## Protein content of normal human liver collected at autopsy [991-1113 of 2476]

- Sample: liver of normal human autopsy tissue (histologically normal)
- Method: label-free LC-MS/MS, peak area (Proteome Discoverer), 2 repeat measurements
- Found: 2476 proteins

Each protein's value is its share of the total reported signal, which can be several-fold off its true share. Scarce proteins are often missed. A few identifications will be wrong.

{"rank": 991, "gene": "FBLN1", "description": "Fibulin-1", "abundance (ppm)": 79, "detected in": "2/2"}
{"rank": 992, "gene": "NFATC2", "description": "Nuclear factor of activated T-cells, cytoplasmic 2", "abundance (ppm)": 79, "detected in": "2/2"}
{"rank": 993, "gene": "DARS1", "description": "Aspartate--tRNA ligase, cytoplasmic", "abundance (ppm)": 79, "detected in": "2/2"}
{"rank": 994, "gene": "BCS1L", "description": "Mitochondrial chaperone BCS1", "abundance (ppm)": 79, "detected in": "2/2"}
{"rank": 995, "gene": "TMED10", "description": "Transmembrane emp24 domain-containing protein 10", "abundance (ppm)": 79, "detected in": "2/2"}
{"rank": 996, "gene": "AGK", "description": "Acylglycerol kinase, mitochondrial", "abundance (ppm)": 79, "detected in": "1/2"}
{"rank": 997, "gene": "SRPRB", "description": "Signal recognition particle receptor subunit beta", "abundance (ppm)": 79, "detected in": "2/2"}
{"rank": 998, "gene": "PCMT1", "description": "Protein-L-isoaspartate(D-aspartate) O-methyltransferase", "abundance (ppm)": 79, "detected in": "2/2"}
{"rank": 999, "gene": "ERO1A", "description": "ERO1-like protein alpha", "abundance (ppm)": 78, "detected in": "2/2"}
{"rank": 1000, "gene": "GLO1", "description": "Lactoylglutathione lyase", "abundance (ppm)": 78, "detected in": "2/2"}
{"rank": 1001, "gene": "BCKDHA", "description": "2-oxoisovalerate dehydrogenase subunit alpha, mitochondrial", "abundance (ppm)": 78, "detected in": "2/2"}
{"rank": 1002, "gene": "APCS", "description": "Serum amyloid P-component", "abundance (ppm)": 78, "detected in": "2/2"}
{"rank": 1003, "gene": "PSMD14", "description": "26S proteasome non-ATPase regulatory subunit 14", "abundance (ppm)": 78, "detected in": "2/2"}
{"rank": 1004, "gene": "DDX3X", "description": "ATP-dependent RNA helicase DDX3X", "abundance (ppm)": 78, "detected in": "2/2"}
{"rank": 1005, "gene": "PDCD6IP", "description": "Programmed cell death 6-interacting protein", "abundance (ppm)": 77, "detected in": "2/2"}
{"rank": 1006, "gene": "FAHD2A", "description": "Oxaloacetate tautomerase FAHD2A, mitochondrial", "abundance (ppm)": 77, "detected in": "1/2"}
{"rank": 1007, "gene": "ARCN1", "description": "Coatomer subunit delta", "abundance (ppm)": 77, "detected in": "2/2"}
{"rank": 1008, "gene": "TMX1", "description": "Thioredoxin-related transmembrane protein 1", "abundance (ppm)": 77, "detected in": "2/2"}
{"rank": 1009, "gene": "SUOX", "description": "Sulfite oxidase, mitochondrial", "abundance (ppm)": 77, "detected in": "2/2"}
{"rank": 1010, "gene": "ACTR1A", "description": "Alpha-centractin", "abundance (ppm)": 77, "detected in": "2/2"}
{"rank": 1011, "gene": "PPP2R1A", "description": "Serine/threonine-protein phosphatase 2A 65 kDa regulatory subunit A alpha isoform", "abundance (ppm)": 77, "detected in": "2/2"}
{"rank": 1012, "gene": "NDUFV2", "description": "NADH dehydrogenase [ubiquinone] flavoprotein 2, mitochondrial", "abundance (ppm)": 76, "detected in": "2/2"}
{"rank": 1013, "gene": "RPS17", "description": "Small ribosomal subunit protein eS17", "abundance (ppm)": 76, "detected in": "2/2"}
{"rank": 1014, "gene": "DERA", "description": "Deoxyribose-phosphate aldolase", "abundance (ppm)": 76, "detected in": "2/2"}
{"rank": 1015, "gene": "PLG", "description": "Plasminogen", "abundance (ppm)": 75, "detected in": "2/2"}
{"rank": 1016, "gene": "LGMN", "description": "Legumain", "abundance (ppm)": 75, "detected in": "2/2"}
{"rank": 1017, "gene": "DLAT", "description": "Dihydrolipoyllysine-residue acetyltransferase component of pyruvate dehydrogenase complex, mitochondrial", "abundance (ppm)": 75, "detected in": "2/2"}
{"rank": 1018, "gene": "STAT1", "description": "Signal transducer and activator of transcription 1-alpha/beta", "abundance (ppm)": 75, "detected in": "2/2"}
{"rank": 1019, "gene": "PLS1", "description": "Plastin-1", "abundance (ppm)": 75, "detected in": "2/2"}
{"rank": 1020, "gene": "PPP1CB", "description": "Serine/threonine-protein phosphatase PP1-beta catalytic subunit", "abundance (ppm)": 74, "detected in": "2/2"}
{"rank": 1021, "gene": "ABRACL", "description": "Costars family protein ABRACL", "abundance (ppm)": 74, "detected in": "2/2"}
{"rank": 1022, "gene": "SLC25A22", "description": "Mitochondrial glutamate carrier 1", "abundance (ppm)": 74, "detected in": "2/2"}
{"rank": 1023, "gene": "HRG", "description": "Histidine-rich glycoprotein", "abundance (ppm)": 73, "detected in": "2/2"}
{"rank": 1024, "gene": "EML4", "description": "Echinoderm microtubule-associated protein-like 4", "abundance (ppm)": 73, "detected in": "2/2"}
{"rank": 1025, "gene": "HDHD3", "description": "Haloacid dehalogenase-like hydrolase domain-containing protein 3", "abundance (ppm)": 73, "detected in": "2/2"}
{"rank": 1026, "gene": "DPM1", "description": "Dolichol-phosphate mannosyltransferase subunit 1", "abundance (ppm)": 73, "detected in": "2/2"}
{"rank": 1027, "gene": "SPTBN4", "description": "Spectrin beta chain, non-erythrocytic 4", "abundance (ppm)": 73, "detected in": "2/2"}
{"rank": 1028, "gene": "NACA", "description": "Nascent polypeptide-associated complex subunit alpha, muscle-specific form", "abundance (ppm)": 73, "detected in": "2/2"}
{"rank": 1029, "gene": "CYP4F11", "description": "Cytochrome P450 4F11", "abundance (ppm)": 72, "detected in": "2/2"}
{"rank": 1030, "gene": "PSMD7", "description": "26S proteasome non-ATPase regulatory subunit 7", "abundance (ppm)": 72, "detected in": "2/2"}
{"rank": 1031, "gene": "RTCB", "description": "RNA-splicing ligase RtcB homolog", "abundance (ppm)": 72, "detected in": "2/2"}
{"rank": 1032, "gene": "PEPD", "description": "Xaa-Pro dipeptidase", "abundance (ppm)": 72, "detected in": "2/2"}
{"rank": 1033, "gene": "RPL3", "description": "Large ribosomal subunit protein uL3", "abundance (ppm)": 71, "detected in": "2/2"}
{"rank": 1034, "gene": "MVK", "description": "Mevalonate kinase", "abundance (ppm)": 71, "detected in": "2/2"}
{"rank": 1035, "gene": "COTL1", "description": "Coactosin-like protein", "abundance (ppm)": 71, "detected in": "2/2"}
{"rank": 1036, "gene": "HOGA1", "description": "4-hydroxy-2-oxoglutarate aldolase, mitochondrial", "abundance (ppm)": 71, "detected in": "2/2"}
{"rank": 1037, "gene": "DECR2", "description": "Peroxisomal 2,4-dienoyl-CoA reductase [(3E)-enoyl-CoA-producing]", "abundance (ppm)": 71, "detected in": "2/2"}
{"rank": 1038, "gene": "RPS10", "description": "Small ribosomal subunit protein eS10", "abundance (ppm)": 70, "detected in": "2/2"}
{"rank": 1039, "gene": "TECR", "description": "Very-long-chain enoyl-CoA reductase", "abundance (ppm)": 70, "detected in": "2/2"}
{"rank": 1040, "gene": "HNRNPA1", "description": "Heterogeneous nuclear ribonucleoprotein A1", "abundance (ppm)": 70, "detected in": "2/2"}
{"rank": 1041, "gene": "ITIH4", "description": "Inter-alpha-trypsin inhibitor heavy chain H4", "abundance (ppm)": 69, "detected in": "2/2"}
{"rank": 1042, "gene": "HNRNPH3", "description": "Heterogeneous nuclear ribonucleoprotein H3", "abundance (ppm)": 69, "detected in": "2/2"}
{"rank": 1043, "gene": "SEC22B", "description": "Vesicle-trafficking protein SEC22b", "abundance (ppm)": 69, "detected in": "2/2"}
{"rank": 1044, "gene": "DPP3", "description": "Dipeptidyl peptidase 3", "abundance (ppm)": 69, "detected in": "2/2"}
{"rank": 1045, "gene": "SPTB", "description": "Spectrin beta chain, erythrocytic", "abundance (ppm)": 69, "detected in": "2/2"}
{"rank": 1046, "gene": "RAB18", "description": "Ras-related protein Rab-18", "abundance (ppm)": 69, "detected in": "2/2"}
{"rank": 1047, "gene": "COQ3", "description": "Ubiquinone biosynthesis O-methyltransferase, mitochondrial", "abundance (ppm)": 69, "detected in": "2/2"}
{"rank": 1048, "gene": "PPP2CA", "description": "Serine/threonine-protein phosphatase 2A catalytic subunit alpha isoform", "abundance (ppm)": 68, "detected in": "2/2"}
{"rank": 1049, "gene": "NSDHL", "description": "Sterol-4-alpha-carboxylate 3-dehydrogenase, decarboxylating", "abundance (ppm)": 68, "detected in": "2/2"}
{"rank": 1050, "gene": "TFR2", "description": "Transferrin receptor protein 2", "abundance (ppm)": 68, "detected in": "2/2"}
{"rank": 1051, "gene": "KYNU", "description": "Kynureninase", "abundance (ppm)": 68, "detected in": "2/2"}
{"rank": 1052, "gene": "COPA", "description": "Coatomer subunit alpha", "abundance (ppm)": 68, "detected in": "2/2"}
{"rank": 1053, "gene": "KMO", "description": "Kynurenine 3-monooxygenase", "abundance (ppm)": 68, "detected in": "2/2"}
{"rank": 1054, "gene": "RAB5C", "description": "Ras-related protein Rab-5C", "abundance (ppm)": 68, "detected in": "2/2"}
{"rank": 1055, "gene": "UBE2L6", "description": "Ubiquitin/ISG15-conjugating enzyme E2 L6", "abundance (ppm)": 67, "detected in": "2/2"}
{"rank": 1056, "gene": "MATR3", "description": "Matrin-3", "abundance (ppm)": 67, "detected in": "2/2"}
{"rank": 1057, "gene": "SLC25A18", "description": "Mitochondrial glutamate carrier 2", "abundance (ppm)": 67, "detected in": "2/2"}
{"rank": 1058, "gene": "HACD3", "description": "Very-long-chain (3R)-3-hydroxyacyl-CoA dehydratase 3", "abundance (ppm)": 67, "detected in": "2/2"}
{"rank": 1059, "gene": "AHSA1", "description": "Activator of 90 kDa heat shock protein ATPase homolog 1", "abundance (ppm)": 67, "detected in": "1/2"}
{"rank": 1060, "gene": "TFG", "description": "Protein TFG", "abundance (ppm)": 67, "detected in": "2/2"}
{"rank": 1061, "gene": "EIF5", "description": "Eukaryotic translation initiation factor 5", "abundance (ppm)": 67, "detected in": "2/2"}
{"rank": 1062, "gene": "ANXA11", "description": "Annexin A11", "abundance (ppm)": 66, "detected in": "2/2"}
{"rank": 1063, "gene": "SERPING1", "description": "Plasma protease C1 inhibitor", "abundance (ppm)": 66, "detected in": "2/2"}
{"rank": 1064, "gene": "ITIH2", "description": "Inter-alpha-trypsin inhibitor heavy chain H2", "abundance (ppm)": 66, "detected in": "2/2"}
{"rank": 1065, "gene": "ADH7", "description": "All-trans-retinol dehydrogenase [NAD(+)] ADH7", "abundance (ppm)": 66, "detected in": "2/2"}
{"rank": 1066, "gene": "SEC61A2", "description": "Protein transport protein Sec61 subunit alpha isoform 2", "abundance (ppm)": 66, "detected in": "2/2"}
{"rank": 1067, "gene": "SNX5", "description": "Sorting nexin-5", "abundance (ppm)": 66, "detected in": "2/2"}
{"rank": 1068, "gene": "PPP1CC", "description": "Serine/threonine-protein phosphatase PP1-gamma catalytic subunit", "abundance (ppm)": 66, "detected in": "2/2"}
{"rank": 1069, "gene": "PPP1CA", "description": "Serine/threonine-protein phosphatase PP1-alpha catalytic subunit", "abundance (ppm)": 66, "detected in": "2/2"}
{"rank": 1070, "gene": "KPNB1", "description": "Importin subunit beta-1", "abundance (ppm)": 66, "detected in": "2/2"}
{"rank": 1071, "gene": "TTPA", "description": "Alpha-tocopherol transfer protein", "abundance (ppm)": 66, "detected in": "2/2"}
{"rank": 1072, "gene": "NHERF1", "description": "Na(+)/H(+) exchange regulatory cofactor NHE-RF1", "abundance (ppm)": 66, "detected in": "2/2"}
{"rank": 1073, "gene": "COPG2", "description": "Coatomer subunit gamma-2", "abundance (ppm)": 66, "detected in": "1/2"}
{"rank": 1074, "gene": "TTR", "description": "Transthyretin", "abundance (ppm)": 65, "detected in": "2/2"}
{"rank": 1075, "gene": "MPC2", "description": "Mitochondrial pyruvate carrier 2", "abundance (ppm)": 65, "detected in": "2/2"}
{"rank": 1076, "gene": "KHSRP", "description": "Far upstream element-binding protein 2", "abundance (ppm)": 65, "detected in": "2/2"}
{"rank": 1077, "gene": "COPB2", "description": "Coatomer subunit beta'", "abundance (ppm)": 65, "detected in": "2/2"}
{"rank": 1078, "gene": "AMACR", "description": "Alpha-methylacyl-CoA racemase", "abundance (ppm)": 65, "detected in": "2/2"}
{"rank": 1079, "gene": "PTGES2", "description": "Prostaglandin E synthase 2", "abundance (ppm)": 64, "detected in": "2/2"}
{"rank": 1080, "gene": "C4BPA", "description": "C4b-binding protein alpha chain", "abundance (ppm)": 64, "detected in": "2/2"}
{"rank": 1081, "gene": "SEPTIN14", "description": "Septin-14", "abundance (ppm)": 64, "detected in": "1/2"}
{"rank": 1082, "gene": "SEPTIN6", "description": "Septin-6", "abundance (ppm)": 64, "detected in": "1/2"}
{"rank": 1083, "gene": "SEPTIN8", "description": "Septin-8", "abundance (ppm)": 64, "detected in": "1/2"}
{"rank": 1084, "gene": "CPNE8", "description": "Copine-8", "abundance (ppm)": 64, "detected in": "2/2"}
{"rank": 1085, "gene": "CPNE6", "description": "Copine-6", "abundance (ppm)": 64, "detected in": "2/2"}
{"rank": 1086, "gene": "CPNE2", "description": "Copine-2", "abundance (ppm)": 64, "detected in": "2/2"}
{"rank": 1087, "gene": "CPNE4", "description": "Copine-4", "abundance (ppm)": 64, "detected in": "2/2"}
{"rank": 1088, "gene": "CPNE9", "description": "Copine-9", "abundance (ppm)": 64, "detected in": "2/2"}
{"rank": 1089, "gene": "CPNE7", "description": "Copine-7", "abundance (ppm)": 64, "detected in": "2/2"}
{"rank": 1090, "gene": "CPNE5", "description": "Copine-5", "abundance (ppm)": 64, "detected in": "2/2"}
{"rank": 1091, "gene": "VAPB", "description": "Vesicle-associated membrane protein-associated protein B/C", "abundance (ppm)": 64, "detected in": "2/2"}
{"rank": 1092, "gene": "PA2G4", "description": "Proliferation-associated protein 2G4", "abundance (ppm)": 64, "detected in": "2/2"}
{"rank": 1093, "gene": "AP1B1", "description": "AP-1 complex subunit beta-1", "abundance (ppm)": 64, "detected in": "2/2"}
{"rank": 1094, "gene": "PIR", "description": "Pirin", "abundance (ppm)": 64, "detected in": "2/2"}
{"rank": 1095, "gene": "RPS24", "description": "Small ribosomal subunit protein eS24", "abundance (ppm)": 64, "detected in": "2/2"}
{"rank": 1096, "gene": "DDX5", "description": "Probable ATP-dependent RNA helicase DDX5", "abundance (ppm)": 64, "detected in": "2/2"}
{"rank": 1097, "gene": "HARS1", "description": "Histidine--tRNA ligase, cytoplasmic", "abundance (ppm)": 64, "detected in": "2/2"}
{"rank": 1098, "gene": "NPEPPS", "description": "Puromycin-sensitive aminopeptidase", "abundance (ppm)": 63, "detected in": "2/2"}
{"rank": 1099, "gene": "CDA", "description": "Cytidine deaminase", "abundance (ppm)": 63, "detected in": "2/2"}
{"rank": 1100, "gene": "NDUFB10", "description": "NADH dehydrogenase [ubiquinone] 1 beta subcomplex subunit 10", "abundance (ppm)": 63, "detected in": "2/2"}
{"rank": 1101, "gene": "S100A6", "description": "Protein S100-A6", "abundance (ppm)": 63, "detected in": "1/2"}
{"rank": 1102, "gene": "CAPNS2", "description": "Calpain small subunit 2", "abundance (ppm)": 63, "detected in": "2/2"}
{"rank": 1103, "gene": "MANF", "description": "Mesencephalic astrocyte-derived neurotrophic factor", "abundance (ppm)": 63, "detected in": "2/2"}
{"rank": 1104, "gene": "PRKAA2", "description": "5'-AMP-activated protein kinase catalytic subunit alpha-2", "abundance (ppm)": 62, "detected in": "2/2"}
{"rank": 1105, "gene": "MPO", "description": "Myeloperoxidase", "abundance (ppm)": 62, "detected in": "2/2"}
{"rank": 1106, "gene": "AP2A1", "description": "AP-2 complex subunit alpha-1", "abundance (ppm)": 62, "detected in": "2/2"}
{"rank": 1107, "gene": "HLA-B", "description": "HLA class I histocompatibility antigen, B alpha chain", "abundance (ppm)": 62, "detected in": "2/2"}
{"rank": 1108, "gene": "FBN1", "description": "Fibrillin-1", "abundance (ppm)": 62, "detected in": "2/2"}
{"rank": 1109, "gene": "EIF2S1", "description": "Eukaryotic translation initiation factor 2 subunit 1", "abundance (ppm)": 61, "detected in": "2/2"}
{"rank": 1110, "gene": "RPL15", "description": "Large ribosomal subunit protein eL15", "abundance (ppm)": 61, "detected in": "2/2"}
{"rank": 1111, "gene": "MOGS", "description": "Mannosyl-oligosaccharide glucosidase", "abundance (ppm)": 61, "detected in": "2/2"}
{"rank": 1112, "gene": "PRKAR2A", "description": "cAMP-dependent protein kinase type II-alpha regulatory subunit", "abundance (ppm)": 61, "detected in": "2/2"}
{"rank": 1113, "gene": "ALDH16A1", "description": "Aldehyde dehydrogenase family 16 member A1", "abundance (ppm)": 61, "detected in": "2/2"}